== Indole-3-glycerol phosphate synthase (trpC) in Bacteroides thetaiotaomicron ==

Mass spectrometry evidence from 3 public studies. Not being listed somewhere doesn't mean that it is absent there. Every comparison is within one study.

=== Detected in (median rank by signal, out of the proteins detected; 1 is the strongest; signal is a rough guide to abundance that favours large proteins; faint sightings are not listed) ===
cultured cells — rank 820 of 1900 (2 studies, 470 to 1200)
cultured cells (Bacteroides thetaiotaomicron with Agathobacter rectalis) — rank 1200 of 2000 (1 study)

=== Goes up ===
BT1221 (G6PDH) deletion vs wild type — whole cells of Bacteroides thetaiotaomicron VPI-5482 — 1.7-fold (n=6)

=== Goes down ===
egg-white protein vs glucose as sole carbon source — Bacteroides thetaiotaomicron VPI-5482 cultures in minimal medium — 1.6-fold (n=3)
mucin vs glucose as sole carbon source — Bacteroides thetaiotaomicron VPI-5482 cultures in minimal medium — 2.2-fold (n=3)
rokA deletion in ppGpp0 background vs ppGpp0 alone — whole cells of Bacteroides thetaiotaomicron VPI-5482 — 1.8-fold (n=6)